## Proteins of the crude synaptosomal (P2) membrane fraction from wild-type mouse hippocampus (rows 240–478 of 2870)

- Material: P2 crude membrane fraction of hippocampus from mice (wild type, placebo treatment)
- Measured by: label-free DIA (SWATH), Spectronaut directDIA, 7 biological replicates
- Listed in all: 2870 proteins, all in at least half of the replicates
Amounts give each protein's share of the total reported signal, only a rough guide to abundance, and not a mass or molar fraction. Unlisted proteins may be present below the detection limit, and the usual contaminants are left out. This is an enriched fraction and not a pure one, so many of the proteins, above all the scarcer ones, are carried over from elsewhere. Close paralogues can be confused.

- Q7M6W1 – Reticulon [780 ppm]
- Immt – MICOS complex subunit Mic60 [780 ppm, annotated in: mitochondrion]
- Ndufa4 – Cytochrome c oxidase subunit NDUFA4 [780 ppm, annotated in: mitochondrion]
- Icam5 – Intercellular adhesion molecule 5 [780 ppm, annotated in: membrane]
- Slc8a1 – Sodium/calcium exchanger 1 [770 ppm, annotated in: cell membrane]
- Tubb4a – Tubulin beta-4A chain [770 ppm, annotated in: cytoplasm and cytoskeleton]
- Sod1 – Superoxide dismutase [Cu-Zn] [770 ppm, annotated in: cytoplasm and nucleus]
- Dnm1l – Dynamin-1-like protein [770 ppm, annotated in: cytoplasm and cytosol]
- Mtch2 – Mitochondrial carrier homolog 2 [770 ppm, annotated in: mitochondrion]
- Actr3 – Actin-related protein 3 [760 ppm, annotated in: cytoplasm and cytoskeleton]
- Tomm70 – Mitochondrial import receptor subunit TOM70 [760 ppm, annotated in: mitochondrion]
- Anxa5 – Annexin A5 [760 ppm]
- Pygb – Glycogen phosphorylase, brain form [760 ppm]
- Cox6b1 – Cytochrome c oxidase subunit 6B1 [750 ppm, annotated in: mitochondrion]
- Atp5f1d – ATP synthase F(1) complex subunit delta, mitochondrial [750 ppm, annotated in: mitochondrion]
- Stx1a – Syntaxin-1A [750 ppm, annotated in: cytoplasmic vesicle and secretory vesicle]
- Rhob – Rho-related GTP-binding protein RhoB [750 ppm, annotated in: late endosome membrane and cell membrane]
- Aldh5a1 – Succinate-semialdehyde dehydrogenase, mitochondrial [750 ppm, annotated in: mitochondrion]
- Ndufb8 – NADH dehydrogenase [ubiquinone] 1 beta subcomplex subunit 8, mitochondrial [750 ppm, annotated in: mitochondrion]
- Fkbp1a – Peptidyl-prolyl cis-trans isomerase FKBP1A [740 ppm, annotated in: cytoplasm and cytosol]
- Ndufa8 – NADH dehydrogenase [ubiquinone] 1 alpha subcomplex subunit 8 [740 ppm, annotated in: mitochondrion]
- Pdhx – Pyruvate dehydrogenase protein X component, mitochondrial [740 ppm, annotated in: mitochondrion]
- Dlg4 – Disks large homolog 4 [740 ppm, annotated in: cell membrane and postsynaptic density]
- Scamp5 – Secretory carrier-associated membrane protein 5 [730 ppm, annotated in: cell membrane and Golgi]
- Prdx4 – Peroxiredoxin-4 [730 ppm, annotated in: cytoplasm and endoplasmic reticulum]
- Rtn1 – Reticulon-1 [730 ppm, annotated in: endoplasmic reticulum and Golgi]
- Ube2n – Ubiquitin-conjugating enzyme E2 N [730 ppm, annotated in: nucleus and cytoplasm]
- Necap1 – Adaptin ear-binding coat-associated protein 1 [720 ppm, annotated in: cytoplasmic vesicle and clathrin-coated vesicle membrane]
- Ndufb10 – NADH dehydrogenase [ubiquinone] 1 beta subcomplex subunit 10 [710 ppm, annotated in: mitochondrion]
- Septin8 – Septin-8 [710 ppm, annotated in: cytoplasm and cytoskeleton]
- Capza2 – F-actin-capping protein subunit alpha-2 [710 ppm]
- Rpl34 – Large ribosomal subunit protein eL34 [710 ppm, annotated in: cytoplasm and cytosol]
- Ncdn – Neurochondrin [710 ppm, annotated in: cytoplasm and cytosol]
- Eef1a2 – Elongation factor 1-alpha 2 [700 ppm, annotated in: endoplasmic reticulum]
- Arf1/Arf3/Arf2 – ADP-ribosylation factor 1 [700 ppm, annotated in: Golgi and synapse]
- Gria2 – Glutamate receptor 2 [700 ppm, annotated in: cell membrane and postsynaptic cell membrane]
- Hspa5 – Endoplasmic reticulum chaperone BiP [690 ppm, annotated in: endoplasmic reticulum and melanosome]
- Sirt2 – NAD-dependent protein deacetylase sirtuin-2 [690 ppm, annotated in: nucleus and cytoplasm]
- Nefl – Neurofilament light polypeptide [680 ppm, annotated in: cell projection and axon]
- Wdr1 – WD repeat-containing protein 1 [680 ppm, annotated in: cytoplasm and cytoskeleton]
- Atp2b2 – Plasma membrane calcium-transporting ATPase 2 [680 ppm, annotated in: cell membrane and apical cell membrane]
- Pdia3 – Protein disulfide-isomerase A3 [680 ppm, annotated in: endoplasmic reticulum and melanosome]
- Ndufs7 – NADH dehydrogenase [ubiquinone] iron-sulfur protein 7, mitochondrial [680 ppm, annotated in: mitochondrion]
- Atp6ap1 – V-type proton ATPase subunit S1 [680 ppm, annotated in: endoplasmic reticulum and cytoplasmic vesicle]
- Tufm – Elongation factor Tu, mitochondrial [670 ppm, annotated in: mitochondrion]
- Prdx3 – Thioredoxin-dependent peroxide reductase, mitochondrial [670 ppm, annotated in: mitochondrion and cytoplasm]
- Samm50 – Sorting and assembly machinery component 50 homolog [670 ppm, annotated in: mitochondrion and cytoplasm]
- Ndufb6 – NADH dehydrogenase [ubiquinone] 1 beta subcomplex subunit 6 [660 ppm, annotated in: mitochondrion]
- Ndufs8 – NADH dehydrogenase [ubiquinone] iron-sulfur protein 8, mitochondrial [660 ppm, annotated in: mitochondrion]
- Pacsin1 – Protein kinase C and casein kinase substrate in neurons protein 1 [660 ppm, annotated in: cytoplasm and cell projection]
- Lgi1 – Leucine-rich glioma-inactivated protein 1 [660 ppm, annotated in: secreted and synapse]
- Vapa – Vesicle-associated membrane protein-associated protein A [650 ppm, annotated in: endoplasmic reticulum and cell membrane]
- NaN – Neurofascin [650 ppm]
- Atp6v1h – V-type proton ATPase subunit H [640 ppm, annotated in: cytoplasmic vesicle and clathrin-coated vesicle membrane]
- Cox6c – Cytochrome c oxidase subunit 6C [640 ppm, annotated in: mitochondrion]
- Synpr – Synaptoporin [630 ppm, annotated in: cytoplasmic vesicle and secretory vesicle]
- Eef2 – Elongation factor 2 [630 ppm, annotated in: cytoplasm and nucleus]
- Gda – Guanine deaminase [630 ppm]
- Idh2 – Isocitrate dehydrogenase [NADP], mitochondrial [620 ppm, annotated in: mitochondrion]
- Hspa12a – Heat shock 70 kDa protein 12A [620 ppm, annotated in: cytoplasm and nucleus]
- Srcin1 – SRC kinase signaling inhibitor 1 [620 ppm, annotated in: cytoplasm and cytoskeleton]
- Pgrmc1 – Membrane-associated progesterone receptor component 1 [620 ppm, annotated in: microsome membrane and endoplasmic reticulum]
- Ndufa12 – NADH dehydrogenase [ubiquinone] 1 alpha subcomplex subunit 12 [620 ppm, annotated in: mitochondrion]
- Ahcyl1/Ahcyl2 – S-adenosylhomocysteine hydrolase-like protein 1 [610 ppm, annotated in: endoplasmic reticulum and cytoplasm]
- Ca2 – Carbonic anhydrase 2 [610 ppm, annotated in: cytoplasm and cell membrane]
- Cttn – Src substrate cortactin [610 ppm, annotated in: cytoplasm and cytoskeleton]
- Rab10 – Ras-related protein Rab-10 [610 ppm, annotated in: cytoplasmic vesicle membrane and Golgi]
- Cadm3 – Cell adhesion molecule 3 [610 ppm, annotated in: cell membrane and cell junction]
- Ndufs2 – NADH dehydrogenase [ubiquinone] iron-sulfur protein 2, mitochondrial [610 ppm, annotated in: mitochondrion]
- Opa1 – Dynamin-like GTPase OPA1, mitochondrial [600 ppm, annotated in: mitochondrion]
- Anks1b – Ankyrin repeat and sterile alpha motif domain-containing protein 1B [600 ppm, annotated in: cytoplasm and nucleus]
- Kcnab2 – Voltage-gated potassium channel subunit beta-2 [600 ppm, annotated in: cytoplasm and membrane]
- Crym – Ketimine reductase mu-crystallin [600 ppm, annotated in: cytoplasm]
- Atp2a2 – Sarcoplasmic/endoplasmic reticulum calcium ATPase 2 [600 ppm, annotated in: endoplasmic reticulum and sarcoplasmic reticulum membrane]
- Rpl6 – Large ribosomal subunit protein eL6 [600 ppm, annotated in: cytoplasm and cytosol]
- Rala – Ras-related protein Ral-A [600 ppm, annotated in: cell membrane and cleavage furrow]
- Vamp2 – Vesicle-associated membrane protein 2 [600 ppm, annotated in: cytoplasmic vesicle and secretory vesicle]
- Atp6v1d – V-type proton ATPase subunit D [590 ppm, annotated in: membrane and cytoplasmic vesicle]
- Ddah1 – N(G),N(G)-dimethylarginine dimethylaminohydrolase 1 [590 ppm]
- Homer1 – Homer protein homolog 1 [590 ppm, annotated in: cytoplasm and postsynaptic density]
- Cadps – Calcium-dependent secretion activator 1 [590 ppm, annotated in: synapse and cytoplasmic vesicle]
- Nt5dc3 – 5'-nucleotidase domain-containing protein 3 [590 ppm]
- Canx – Calnexin [580 ppm, annotated in: endoplasmic reticulum and mitochondrion]
- Atp5me – ATP synthase F(0) complex subunit e, mitochondrial [570 ppm, annotated in: mitochondrion]
- Tppp – Tubulin polymerization-promoting protein [570 ppm, annotated in: Golgi and cytoplasm]
- Gprin1 – G protein-regulated inducer of neurite outgrowth 1 [560 ppm, annotated in: cell membrane and cell projection]
- Nckap1 – Nck-associated protein 1 [560 ppm, annotated in: cell membrane and cell projection]
- Etfb – Electron transfer flavoprotein subunit beta [560 ppm, annotated in: mitochondrion]
- Cnksr2 – Connector enhancer of kinase suppressor of ras 2 [560 ppm, annotated in: cytoplasm and membrane]
- Gnaq – Guanine nucleotide-binding protein G(q) subunit alpha [560 ppm, annotated in: cell membrane and Golgi]
- Qdpr – Dihydropteridine reductase [550 ppm]
- Gja1 – Gap junction alpha-1 protein [550 ppm, annotated in: cell membrane and cell junction]
- Hadha – Trifunctional enzyme subunit alpha, mitochondrial [550 ppm, annotated in: mitochondrion]
- Nme2 – Nucleoside diphosphate kinase B [540 ppm, annotated in: cytoplasm and cell projection]
- Rpsa – Small ribosomal subunit protein uS2 [540 ppm, annotated in: cell membrane and cytoplasm]
- Slc2a3 – Solute carrier family 2, facilitated glucose transporter member 3 [540 ppm, annotated in: cell membrane and perikaryon]
- Golga5 – Golgin subfamily A member 5 [540 ppm, annotated in: Golgi]
- Ap1b1 – AP-1 complex subunit beta-1 [540 ppm, annotated in: cytoplasmic vesicle and clathrin-coated vesicle membrane]
- Maoa – Amine oxidase [flavin-containing] A [530 ppm, annotated in: mitochondrion]
- Ran/Rasl2-9 – GTP-binding nuclear protein Ran [530 ppm, annotated in: nucleus and cytoplasm]
- Gstp1/Gstp2 – Glutathione S-transferase P 1 [520 ppm, annotated in: cytoplasm and mitochondrion]
- Cct8 – T-complex protein 1 subunit theta [520 ppm, annotated in: cytoplasm and cytoskeleton]
- Capzb – F-actin-capping protein subunit beta [520 ppm, annotated in: cytoplasm and cytoskeleton]
- Septin9 – Septin-9 [520 ppm, annotated in: cytoplasm and cytoskeleton]
- Rpl27a – Large ribosomal subunit protein uL15 [520 ppm, annotated in: cytoplasm]
- Bin1 – Myc box-dependent-interacting protein 1 [520 ppm, annotated in: nucleus and cytoplasm]
- Etfa – Electron transfer flavoprotein subunit alpha, mitochondrial [520 ppm, annotated in: mitochondrion]
- Gnaz – Guanine nucleotide-binding protein G(z) subunit alpha [510 ppm, annotated in: membrane]
- Myo5a – Unconventional myosin-Va [510 ppm]
- Vcp – Transitional endoplasmic reticulum ATPase [510 ppm, annotated in: cytoplasm and cytosol]
- Pfkm – ATP-dependent 6-phosphofructokinase, muscle type [510 ppm, annotated in: cytoplasm and cell projection]
- Caskin1 – Caskin-1 [510 ppm, annotated in: cytoplasm]
- Rps3 – Small ribosomal subunit protein uS3 [500 ppm, annotated in: cytoplasm and nucleus]
- Dlg2 – Disks large homolog 2 [500 ppm, annotated in: cell membrane and postsynaptic density]
- C1qbp – Complement component 1 Q subcomponent-binding protein, mitochondrial [500 ppm, annotated in: mitochondrion and nucleus]
- Sv2b – Synaptic vesicle glycoprotein 2B [500 ppm, annotated in: cytoplasmic vesicle and secretory vesicle]
- Nefm – Neurofilament medium polypeptide [500 ppm, annotated in: cytoplasm and cytoskeleton]
- Prrt2 – Proline-rich transmembrane protein 2 [500 ppm, annotated in: cell membrane and presynaptic cell membrane]
- Cacna2d1 – Voltage-dependent calcium channel subunit alpha-2/delta-1 [500 ppm, annotated in: membrane and cell membrane]
- Coro1a – Coronin-1A [500 ppm, annotated in: cytoplasm and cytoskeleton]
- Ttn – Titin [490 ppm, annotated in: cytoplasm and nucleus]
- Gap43 – Neuromodulin [490 ppm, annotated in: cell membrane and cell projection]
- Ppp2cb – Serine/threonine-protein phosphatase 2A catalytic subunit beta isoform [490 ppm, annotated in: cytoplasm and nucleus]
- Nherf1 – Na(+)/H(+) exchange regulatory cofactor NHE-RF1 [490 ppm, annotated in: cytoplasm and apical cell membrane]
- Aldh6a1 – Methylmalonate-semialdehyde/malonate-semialdehyde dehydrogenase [acylating], mitochondrial [490 ppm, annotated in: mitochondrion]
- Pc – Pyruvate carboxylase, mitochondrial [490 ppm, annotated in: mitochondrion]
- Phgdh – D-3-phosphoglycerate dehydrogenase [490 ppm]
- Nrxn3 – Neurexin-3 [480 ppm, annotated in: presynaptic cell membrane]
- Pfn1 – Profilin-1 [480 ppm, annotated in: cytoplasm and cytoskeleton]
- Stum – Protein stum homolog [480 ppm, annotated in: membrane]
- Ppp3cb – Serine/threonine-protein phosphatase 2B catalytic subunit beta isoform [480 ppm, annotated in: cytoplasm]
- Aqp4 – Aquaporin-4 [480 ppm, annotated in: cell membrane and basolateral cell membrane]
- Ppp3r1 – Calcineurin subunit B type 1 [480 ppm, annotated in: cytoplasm and cytosol]
- Prxl2a – Peroxiredoxin-like 2A [480 ppm, annotated in: cytoplasm and secreted]
- Vps35 – Vacuolar protein sorting-associated protein 35 [480 ppm, annotated in: cytoplasm and membrane]
- Cntnap1 – Contactin-associated protein 1 [480 ppm, annotated in: membrane and cell junction]
- Pfkl – ATP-dependent 6-phosphofructokinase, liver type [470 ppm, annotated in: cytoplasm]
- Mcu – Calcium uniporter protein, mitochondrial [470 ppm, annotated in: mitochondrion]
- Aldh2 – Aldehyde dehydrogenase, mitochondrial [470 ppm, annotated in: mitochondrion]
- Negr1 – Neuronal growth regulator 1 [470 ppm, annotated in: cell membrane]
- Mtnd4 – NADH-ubiquinone oxidoreductase chain 4 [470 ppm, annotated in: mitochondrion]
- Ak4 – Adenylate kinase 4, mitochondrial [460 ppm, annotated in: mitochondrion]
- Arpc5l – Actin-related protein 2/3 complex subunit 5-like protein [460 ppm, annotated in: cytoplasm and cytoskeleton]
- Afg2a/Katnal2 – ATPase family gene 2 protein homolog A [460 ppm, annotated in: cytoplasm and mitochondrion]
- Nipsnap2 – Protein NipSnap homolog 2 [460 ppm, annotated in: mitochondrion and cytoplasm]
- Uba1 – Ubiquitin-like modifier-activating enzyme 1 [450 ppm, annotated in: cytoplasm and mitochondrion]
- Mag – Myelin-associated glycoprotein [450 ppm, annotated in: cell membrane and membrane raft]
- Agk – Acylglycerol kinase, mitochondrial [450 ppm, annotated in: mitochondrion]
- Atp8a1 – Phospholipid-transporting ATPase IA [450 ppm, annotated in: cytoplasmic vesicle and secretory vesicle]
- Glo1 – Lactoylglutathione lyase [450 ppm]
- Rps9 – Small ribosomal subunit protein uS4 [450 ppm, annotated in: cytoplasm and nucleus]
- Rap2b – Ras-related protein Rap-2b [450 ppm, annotated in: recycling endosome membrane]
- Snca – Alpha-synuclein [450 ppm, annotated in: cytoplasm and membrane]
- Ctsd – Cathepsin D [440 ppm, annotated in: lysosome and melanosome]
- Cpe – Carboxypeptidase E [440 ppm, annotated in: cytoplasmic vesicle and secretory vesicle]
- Otub1 – Ubiquitin thioesterase OTUB1 [440 ppm, annotated in: cytoplasm]
- Snap91 – Clathrin coat assembly protein AP180 [440 ppm, annotated in: cell membrane and membrane]
- Wasf1 – Actin-binding protein WASF1 [440 ppm, annotated in: cytoplasm and cytoskeleton]
- Rps18 – Small ribosomal subunit protein uS13 [440 ppm, annotated in: cytoplasm]
- Camk2g – Calcium/calmodulin-dependent protein kinase type II subunit gamma [440 ppm, annotated in: sarcoplasmic reticulum membrane]
- Rpl26 – Large ribosomal subunit protein uL24 [440 ppm, annotated in: cytoplasm]
- Ndrg3 – Protein NDRG3 [440 ppm]
- Apoo – MICOS complex subunit Mic26 [440 ppm, annotated in: mitochondrion and endoplasmic reticulum]
- Ezr – Ezrin [430 ppm, annotated in: apical cell membrane and cell projection]
- Stip1 – Stress-induced-phosphoprotein 1 [430 ppm, annotated in: cytoplasm and nucleus]
- Flot1 – Flotillin-1 [430 ppm, annotated in: cell membrane and endosome]
- Ehd3 – EH domain-containing protein 3 [430 ppm, annotated in: recycling endosome membrane and cell membrane]
- Prkaca/Prkacb – cAMP-dependent protein kinase catalytic subunit alpha [430 ppm, annotated in: cytoplasm and cell membrane]
- Prrt1 – Proline-rich transmembrane protein 1 [430 ppm, annotated in: cell membrane and synapse]
- Gatd3 – Glutamine amidotransferase-like class 1 domain-containing protein 3, mitochondrial [430 ppm, annotated in: mitochondrion]
- Ctbp1 – C-terminal-binding protein 1 [430 ppm, annotated in: cytoplasm and nucleus]
- Echs1 – Enoyl-CoA hydratase, mitochondrial [430 ppm, annotated in: mitochondrion]
- Reep5 – Receptor expression-enhancing protein 5 [430 ppm, annotated in: endoplasmic reticulum and sarcoplasmic reticulum membrane]
- Gnas – Guanine nucleotide-binding protein G(s) subunit alpha isoforms short [430 ppm, annotated in: cell membrane]
- Cadm1 – Cell adhesion molecule 1 [430 ppm, annotated in: cell membrane and synaptic cell membrane]
- Arpc3 – Actin-related protein 2/3 complex subunit 3 [430 ppm, annotated in: cytoplasm and cytoskeleton]
- Cand1 – Cullin-associated NEDD8-dissociated protein 1 [420 ppm, annotated in: cytoplasm and nucleus]
- Cacng8 – Voltage-dependent calcium channel gamma-8 subunit [420 ppm, annotated in: cell membrane and postsynaptic density membrane]
- Sfxn5 – Sideroflexin-5 [420 ppm, annotated in: mitochondrion]
- Gstm5 – Glutathione S-transferase Mu 5 [420 ppm, annotated in: cytoplasm]
- Phf24 – PHD finger protein 24 [420 ppm]
- Dpysl3 – Dihydropyrimidinase-related protein 3 [420 ppm, annotated in: cytoplasm and cell projection]
- Cnrip1 – CB1 cannabinoid receptor-interacting protein 1 [410 ppm, seen in 6 of 7]
- Baiap2 – BAR/IMD domain-containing adapter protein 2 [410 ppm, annotated in: cytoplasm and membrane]
- Epb41l3 – Band 4.1-like protein 3 [410 ppm, annotated in: cytoplasm and cytoskeleton]
- Fscn1 – Fascin [410 ppm, annotated in: cytoplasm and cytosol]
- Ttyh1 – Protein tweety homolog 1 [410 ppm, annotated in: cell membrane]
- Slc12a5 – Solute carrier family 12 member 5 [410 ppm, annotated in: cell membrane and cell projection]
- Pld3 – 5'-3' exonuclease PLD3 [410 ppm, annotated in: endoplasmic reticulum and lysosome]
- Mtnd1 – NADH-ubiquinone oxidoreductase chain 1 [410 ppm, annotated in: mitochondrion]
- Gfap – Glial fibrillary acidic protein [410 ppm, annotated in: cytoplasm]
- Rpl4 – Large ribosomal subunit protein uL4 [410 ppm, annotated in: cytoplasm]
- Rtn3 – Reticulon-3 [400 ppm, annotated in: endoplasmic reticulum and Golgi]
- Cyfip2 – Cytoplasmic FMR1-interacting protein 2 [400 ppm, annotated in: cytoplasm and nucleus]
- Apoe – Apolipoprotein E [400 ppm, annotated in: secreted and extracellular space]
- Atp5mg – ATP synthase F(0) complex subunit g, mitochondrial [400 ppm, annotated in: mitochondrion]
- Ndufb3 – NADH dehydrogenase [ubiquinone] 1 beta subcomplex subunit 3 [400 ppm, annotated in: mitochondrion]
- Srpk2 – SRSF protein kinase 2 [400 ppm, annotated in: cytoplasm and nucleus]
- Hapln4 – Hyaluronan and proteoglycan link protein 4 [390 ppm, annotated in: secreted and extracellular space]
- Cyb5r3 – NADH-cytochrome b5 reductase 3 [390 ppm, annotated in: endoplasmic reticulum and mitochondrion]
- Ywhaq – 14-3-3 protein theta [390 ppm, annotated in: cytoplasm]
- Cct3 – T-complex protein 1 subunit gamma [390 ppm, annotated in: cytoplasm]
- Ctnna2 – Catenin alpha-2 [390 ppm, annotated in: cell membrane and cytoplasm]
- Erc2 – ERC protein 2 [390 ppm, annotated in: cytoplasm and synapse]
- Dbn1 – Drebrin [390 ppm, annotated in: cytoplasm and cell projection]
- Crocc – Rootletin [380 ppm, annotated in: cytoplasm and cytoskeleton]
- Anxa7 – Annexin A7 [380 ppm]
- Camk2d – Calcium/calmodulin-dependent protein kinase type II subunit delta [380 ppm, annotated in: cell membrane and sarcolemma]
- Hnrnpa2b1 – Heterogeneous nuclear ribonucleoproteins A2/B1 [380 ppm, annotated in: nucleus and nucleoplasm]
- Gpd1 – Glycerol-3-phosphate dehydrogenase [NAD(+)], cytoplasmic [380 ppm, annotated in: cytoplasm]
- Rpl18 – Large ribosomal subunit protein eL18 [380 ppm, annotated in: cytoplasm and cytosol]
- Pabpc1 – Polyadenylate-binding protein 1 [380 ppm, annotated in: cytoplasm and stress granule]
- Septin11 – Septin-11 [370 ppm, annotated in: cytoplasm and cytoskeleton]
- Tubb3 – Tubulin beta-3 chain [370 ppm, annotated in: cytoplasm and cytoskeleton]
- Rpl8 – Large ribosomal subunit protein uL2 [370 ppm, annotated in: cytoplasm]
- Acadl – Long-chain specific acyl-CoA dehydrogenase, mitochondrial [370 ppm, annotated in: mitochondrion]
- Dnajc6 – Auxilin [360 ppm, annotated in: cytoplasmic vesicle and clathrin-coated vesicle]
- Epb41l1 – Band 4.1-like protein 1 [360 ppm, annotated in: cytoplasm and cytoskeleton]
- Slc6a1 – Sodium- and chloride-dependent GABA transporter 1 [360 ppm, annotated in: cell membrane and presynapse]
- Lancl1 – Glutathione S-transferase LANCL1 [360 ppm, annotated in: cytoplasm and cell membrane]
- Rab11fip5 – Rab11 family-interacting protein 5 [360 ppm, annotated in: cytoplasm and recycling endosome membrane]
- Letm1 – Mitochondrial proton/calcium exchanger protein [360 ppm, annotated in: mitochondrion]
- Arpc5 – Actin-related protein 2/3 complex subunit 5 [360 ppm, annotated in: cytoplasm and cytoskeleton]
- Ivd – Isovaleryl-CoA dehydrogenase, mitochondrial [360 ppm, annotated in: mitochondrion]
- Mtarc2 – Mitochondrial amidoxime reducing component 2 [360 ppm, annotated in: mitochondrion and peroxisome]
- Rps5 – Small ribosomal subunit protein uS7 [360 ppm, annotated in: cytoplasm and nucleus]
- Sncb – Beta-synuclein [360 ppm, annotated in: cytoplasm]
- Ak3 – GTP:AMP phosphotransferase AK3, mitochondrial [360 ppm, annotated in: mitochondrion]
- Dctn2 – Dynactin subunit 2 [350 ppm, annotated in: cytoplasm and cytoskeleton]
- Scn2b – Sodium channel regulatory subunit beta-2 [350 ppm, annotated in: cell membrane and cell projection]
- Rplp0 – Large ribosomal subunit protein uL10 [350 ppm, annotated in: nucleus and cytoplasm]
- Wrn – Bifunctional 3'-5' exonuclease/ATP-dependent helicase WRN [350 ppm, annotated in: nucleus and nucleolus]
- Add1 – Alpha-adducin [350 ppm, annotated in: cytoplasm and cytoskeleton]
- Ndufb9 – NADH dehydrogenase [ubiquinone] 1 beta subcomplex subunit 9 [350 ppm, annotated in: mitochondrion]
- Rab14 – Ras-related protein Rab-14 [350 ppm, annotated in: recycling endosome and early endosome membrane]
- Hspa4 – Heat shock 70 kDa protein 4 [350 ppm, annotated in: cytoplasm]
- Dnajc5 – DnaJ homolog subfamily C member 5 [350 ppm, annotated in: cytoplasm and cytosol]
- Cct4 – T-complex protein 1 subunit delta [350 ppm, annotated in: cytoplasm and melanosome]
- Slc32a1 – Vesicular inhibitory amino acid transporter [350 ppm, annotated in: cytoplasmic vesicle membrane and presynapse]